# Homocysteine

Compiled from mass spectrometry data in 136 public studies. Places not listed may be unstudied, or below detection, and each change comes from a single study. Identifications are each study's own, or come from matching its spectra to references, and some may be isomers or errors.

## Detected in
- blood plasma (Homo sapiens): 14 studies
- blood serum (Homo sapiens): 8 studies
- liver (Mus musculus): 5 studies
- feces (Homo sapiens): 4 studies
- blood plasma (Mus musculus): 4 studies
- kidney (Mus musculus): 4 studies
- skeletal muscle (Bos taurus): 3 studies
- left ventricle (Homo sapiens): 3 studies
- liver (Rattus norvegicus): 3 studies
- cultured cells (Saccharomyces cerevisiae): 3 studies
- cultured cells (Escherichia coli): 2 studies
- breast cancer cell lines (Homo sapiens): 2 studies
- kidney cancer cell lines (Homo sapiens): 2 studies
- liver cancer cell lines (Homo sapiens): 2 studies
- prostate cancer cell lines (Homo sapiens): 2 studies
- breast milk (Homo sapiens): 2 studies
- cerebrospinal fluid (Homo sapiens): 2 studies
- brain (Mus musculus): 2 studies
- heart ventricle (Mus musculus): 2 studies
- lung (Mus musculus): 2 studies
- retina (Mus musculus): 2 studies
- whole animal (Aphaenogaster picea): 1 study
- shoot (Arabidopsis thaliana): 1 study
- cultured cells (Bacillus subtilis): 1 study
- blood serum (Bos taurus): 1 study
- whole animal (Caenorhabditis elegans): 1 study
- blood serum (Canis lupus familiaris): 1 study
- larva (Danio rerio): 1 study
- whole body (Drosophila melanogaster): 1 study
- whole body (Drosophila pseudoobscura): 1 study
- whole body (Drosophila sechellia): 1 study
- whole body (Drosophila simulans): 1 study
- fruit (Eriobotrya japonica): 1 study
- autonomic ganglia cancer cell lines (Homo sapiens): 1 study
- biliary tract cancer cell lines (Homo sapiens): 1 study
- bone cancer cell lines (Homo sapiens): 1 study
- central nervous system cancer cell lines (Homo sapiens): 1 study
- endometrium cancer cell lines (Homo sapiens): 1 study
- haematopoietic and lymphoid cancer cell lines (Homo sapiens): 1 study
- large intestine cancer cell lines (Homo sapiens): 1 study
- lung cancer cell lines (Homo sapiens): 1 study
- esophagus cancer cell lines (Homo sapiens): 1 study
- ovary cancer cell lines (Homo sapiens): 1 study
- pancreas cancer cell lines (Homo sapiens): 1 study
- pleura cancer cell lines (Homo sapiens): 1 study
- salivary gland cancer cell lines (Homo sapiens): 1 study
- skin cancer cell lines (Homo sapiens): 1 study
- soft tissue cancer cell lines (Homo sapiens): 1 study
- stomach cancer cell lines (Homo sapiens): 1 study
- thyroid cancer cells (Homo sapiens): 1 study
- upper aerodigestive tract cancer cell lines (Homo sapiens): 1 study
- urinary tract cancer cells (Homo sapiens): 1 study
- pancreas (Homo sapiens): 1 study
- prostate (Homo sapiens): 1 study
- HT-29 cells (Homo sapiens): 1 study
- CML cell lines (Homo sapiens): 1 study
- Ewing sarcoma cell lines (Homo sapiens): 1 study
- T-cell ALL cell lines (Homo sapiens): 1 study
- T-cell lymphoma cell lines (Homo sapiens): 1 study
- bile duct cancer cell lines (Homo sapiens): 1 study
- chondrosarcoma cell lines (Homo sapiens): 1 study
- colorectal cancer cell lines (Homo sapiens): 1 study
- endometrial cancer cell lines (Homo sapiens): 1 study
- esophageal cancer cell lines (Homo sapiens): 1 study
- glioma cells (Homo sapiens): 1 study
- NSCLC cell lines (Homo sapiens): 1 study
- small cell lung cancer cells (Homo sapiens): 1 study
- Hodgkin lymphoma cell lines (Homo sapiens): 1 study
- medulloblastoma cell lines (Homo sapiens): 1 study
- melanoma cell lines (Homo sapiens): 1 study
- mesothelioma cell lines (Homo sapiens): 1 study
- neuroblastoma cell lines (Homo sapiens): 1 study
- osteosarcoma cell lines (Homo sapiens): 1 study
- ovarian cancer cell lines (Homo sapiens): 1 study
- pancreatic cancer cell lines (Homo sapiens): 1 study
- MCF-7 cells (Homo sapiens): 1 study
- liver (Homo sapiens): 1 study
- fibroblasts (Homo sapiens): 1 study
- platelets (Homo sapiens): 1 study
- OVCAR-8 cells (Homo sapiens): 1 study
- NCI/ADR-RES cells (Homo sapiens): 1 study
- melanoma xenograft tumor (Homo sapiens with Mus musculus): 1 study
- xenograft tumor (Homo sapiens with Mus musculus): 1 study
- saliva (Homo sapiens): 1 study
- thyroid (Homo sapiens): 1 study
- fallopian tube epithelial cells (Homo sapiens): 1 study
- ovarian cancer cells (Homo sapiens): 1 study
- BIN-67 cells (Homo sapiens): 1 study
- A375 cells (Homo sapiens): 1 study
- right ventricle (Homo sapiens): 1 study
- multiple myeloma cells (Homo sapiens): 1 study
- tear fluid (Homo sapiens): 1 study
- HT-1080 cells (Homo sapiens): 1 study
- lung tumor (Homo sapiens): 1 study
- MIA PaCa-2 cells (Homo sapiens): 1 study
- HEK293 cells (Homo sapiens): 1 study
- iPSC-derived microglia (Homo sapiens): 1 study
- blood (Homo sapiens): 1 study
- HEK293T cells (Homo sapiens): 1 study
- IMR-90 cells (Homo sapiens): 1 study
- A-498 cells (Homo sapiens): 1 study
- UMRC-2 cells (Homo sapiens): 1 study
- UMRC-6 cells (Homo sapiens): 1 study
- clear cell renal cell carcinoma (Homo sapiens): 1 study
- kidney (Homo sapiens): 1 study
- cerebral cortex (Homo sapiens): 1 study
- iPSC-derived forebrain neurons (Homo sapiens): 1 study
- MDA-MB-231 cells (Homo sapiens): 1 study
- PC-3 cells (Homo sapiens): 1 study
- liver (Macaca fascicularis): 1 study
- hepatic portal vein serum (Macaca fascicularis): 1 study
- pupa (Megachile rotundata): 1 study
- cecal contents (Mus musculus): 1 study
- hypothalamus (Mus musculus): 1 study
- nucleus accumbens (Mus musculus): 1 study
- blood (Mus musculus): 1 study
- quadriceps muscle (Mus musculus): 1 study
- blood serum (Mus musculus with Anaerostipes sp.): 1 study
- blood serum (Mus musculus with Citrobacter portucalensis): 1 study
- urine (Mus musculus with Anaerostipes sp.): 1 study
- urine (Mus musculus with Citrobacter portucalensis): 1 study
- cecal contents (Mus musculus with Anaerostipes sp.): 1 study
- cecal contents (Mus musculus with Citrobacter portucalensis): 1 study
- red blood cells (Mus musculus): 1 study
- duodenum (Mus musculus): 1 study
- skeletal muscle (tibialis anterior) (Mus musculus): 1 study
- skeletal muscle (upper arm) (Mus musculus): 1 study
- 4T1 cells (Mus musculus): 1 study
- cecum (Mus musculus): 1 study
- hematopoietic stem and progenitor cells (Mus musculus): 1 study
- kidney epithelial cells (Mus musculus): 1 study
- heart (Mus musculus): 1 study
- skeletal muscle (Mus musculus): 1 study
- subcutaneous adipose tissue (Mus musculus): 1 study
- cerebral cortex (Mus musculus): 1 study
- blood serum (Mus musculus): 1 study
- spleen B cells (Mus musculus): 1 study
- hypothalamus neurons (Mus musculus): 1 study
- CD8+ T cells (Mus musculus): 1 study
- lung airways (Mus musculus): 1 study
- embryonic fibroblasts (Mus musculus): 1 study
- cultured kidney cells (Mus musculus): 1 study
- colon contents (Mus musculus): 1 study
- extraocular muscle (Mus musculus): 1 study
- bone marrow-derived macrophages (Mus musculus): 1 study
- bone marrow-derived macrophages (Mus musculus with Escherichia coli): 1 study
- MPNST cell lines (Mus musculus): 1 study
- cortex (Mus musculus): 1 study
- hippocampus (Mus musculus): 1 study
- infected red blood cells (Plasmodium falciparum with Homo sapiens): 1 study
- amniotic fluid (Rattus norvegicus): 1 study
- blood plasma (Rattus norvegicus): 1 study
- colon (Rattus norvegicus): 1 study
- cultured cells (Staphylococcus aureus): 1 study
- cultured cells (Streptococcus gordonii): 1 study
- cultured cells (Streptococcus mutans): 1 study
- cultured cells (Streptococcus oralis): 1 study
- flag leaf (Triticum aestivum): 1 study
- seed (Vigna unguiculata): 1 study
- kernel (Zea mays): 1 study

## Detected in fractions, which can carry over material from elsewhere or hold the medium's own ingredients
- culture medium (Mus musculus): 2 studies
- cultured cells, ethyl acetate extract of culture broth (Escherichia coli): 1 study
- breast milk, fat fraction (Homo sapiens): 1 study
- breast milk, skim fraction (Homo sapiens): 1 study
- cardiac fibroblasts, culture medium (Homo sapiens): 1 study
- heart interstitial fluid, interstitial fluid (Mus musculus): 1 study
- kidney interstitial fluid, interstitial fluid (Mus musculus): 1 study
- liver interstitial fluid, interstitial fluid (Mus musculus): 1 study
- lung interstitial fluid, interstitial fluid (Mus musculus): 1 study
- HEC-1-A cells, culture medium (Streptococcus pyogenes with Homo sapiens): 1 study
- reactor water, culture medium (microbial community): 1 study

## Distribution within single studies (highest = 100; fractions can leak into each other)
- Mus musculus: kidney 100, lung 15, heart 7, liver 6
- Mus musculus: kidney interstitial fluid interstitial fluid 100, lung interstitial fluid interstitial fluid 21, liver interstitial fluid interstitial fluid 12, heart interstitial fluid interstitial fluid 9

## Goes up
- 0.15% MgSO4 vs 0.01% MgSO4 — biofilms of Escherichia coli grown for 72 h in CFA medium — 1.6-fold (n=5)
- GOT1 knockout vs wild type, activated for 24 h — OT-I CD8+ T cells from mouse spleen and lymph nodes, activated in culture with anti-CD3 and anti-CD28 — 2.5-fold (n=3)
- GOT1 knockout vs wild type, in serine-replete medium — activated CD8+ T cells from mouse spleen and lymph nodes, cultured in vitro — 2.2-fold (n=3)
- GOT1 knockout vs wild type, in serine-free medium — activated CD8+ T cells from mouse spleen and lymph nodes, cultured in vitro — 2.1-fold (n=3)
- 4 h methionine removal vs 0 h (methionine-supplemented) — met6 knockout Saccharomyces cerevisiae CEN.PK cells — 9.5-fold (n=3)
- 15 h methionine removal vs 0 h (methionine-supplemented) — met6 knockout Saccharomyces cerevisiae CEN.PK cells — 4.2-fold (n=3)
- 4 h after SAM withdrawal vs 0 h — SAM1 SAM2 double-knockout Saccharomyces cerevisiae cells (CEN.PK) — 6.7-fold (n=3)
- 6 h after SAM withdrawal vs 0 h — SAM1 SAM2 double-knockout Saccharomyces cerevisiae cells (CEN.PK) — 16-fold (n=3)
- 15 h after SAM withdrawal vs 0 h — SAM1 SAM2 double-knockout Saccharomyces cerevisiae cells (CEN.PK) — 7-fold (n=3)
- Pten knockout vs wild type — mouse embryonic fibroblasts — 2.9-fold (n=3)
- high temperature vs control temperature, 7 days — flag leaves of bread wheat cultivar Sonalika — 2.3-fold (n=6)
- high temperature vs control temperature, 7 days — flag leaves of stay-green bread wheat genotype — 2.4-fold (n=6)
- high temperature vs control temperature, 10 days — flag leaves of stay-green bread wheat genotype — 1.7-fold (n=6)
- Fragile X syndrome vs CRISPR-corrected isogenic control — iPSC-derived forebrain excitatory neurons differentiated in culture for 4 weeks — 1.5-fold (n=5)
- prenatal rapamycin vs vehicle in Tsc1 knockout — kidneys of newborn (P0) mice — 1.6-fold (n=5)
- ndufs2-/- vs wild type — whole 7-day-old zebrafish larvae — quantified only in ndufs2 mutant (n=3)
- chronic 10% CCl4 vs olive oil control — liver of mice — 2.5-fold (n=6)
- acute 5% CCl4 vs olive oil control — liver of mice — 2-fold (n=6)
- chemoresistant NCI/ADR-RES vs chemosensitive parental OVCAR-8 cells — human NCI/ADR-RES cancer cells vs human OVCAR-8 ovarian cancer cells — 2.1-fold (n=4)
- melanized pupae vs red-eye pupae — whole pupae of the alfalfa leafcutting bee Megachile rotundata — 2.2-fold (n=20)
- 8 Gy irradiation vs not irradiated, after iron dextran infusion — red blood cells of mice — 3-fold (n=5)
- 10 Gy irradiation vs not irradiated, after iron dextran infusion — red blood cells of mice — 2.2-fold (n=5)
- 11 Gy irradiation vs not irradiated, after iron dextran infusion — red blood cells of mice — 3.8-fold (n=5)
- mto1 mutant vs wild type — aerial parts of 18-day-old Arabidopsis thaliana Col-0 plants grown on MS medium — 42-fold (n=13)

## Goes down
- Down syndrome (trisomy 21) vs euploid controls — blood plasma of children and adults — 2.5-fold (n=30)
- 15% frankfurter diet vs chow control — serum of female Apc Min/+ mice — 1.7-fold (n=9)
- 5% D-tagatose vs no D-tagatose, both with 0.2% glucose — Streptococcus gordonii DL1 cells grown in chemically defined medium with 0.2% glucose — 2.9-fold (n=4)
- 0.15 mM MnCl2 vs untreated — Bacillus subtilis mneP mneS mutant cells grown in LB — 2600-fold (n=3)
- 5 days low serum vs standard culture, patient fibroblasts — cultured human fibroblasts from patients — 200-fold (n=7)
- 5 days low serum vs standard culture, control fibroblasts — cultured human fibroblasts from patients — 380-fold (n=7)
- hypoxia (2% O2) vs normoxia (21% O2) — human HCT-116 colorectal cancer cells, aqueous-phase metabolite extract — 1.6-fold (n=10)
- anoxia (0.1% O2) vs normoxia (21% O2) — human HCT-116 colorectal cancer cells, aqueous-phase metabolite extract — 1.5-fold (n=10)
- SDHB knockout vs wild type — human HEK293T cells — 3.8-fold (n=6)
- UQCRC1 knockout vs wild type — human HEK293T cells — 6.5-fold (n=6)
- Fh1 knockout vs Fh1 floxed, both with Cas9 only — Fh1 floxed mouse kidney epithelial cells expressing Cas9 — 1.6-fold (n=3)
- pasture-finished vs grain-finished — cooked pectoralis profundus muscle of Black Angus cattle — 2-fold (n=18)
- grass-fed (pasture-finished) vs grain-fed — longissimus dorsi muscle (ribeye) of Black Angus cattle — 2.6-fold (n=8)

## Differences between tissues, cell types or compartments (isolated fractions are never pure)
- kidney vs heart — Mus musculus — 10-fold higher (n=8)
- kidney vs heart interstitial fluid — Mus musculus interstitial fluid — 9-fold higher (n=8)
- lung vs heart — Mus musculus — 2.2-fold higher (n=7)
- lung vs heart interstitial fluid — Mus musculus interstitial fluid — 3.6-fold higher (n=8)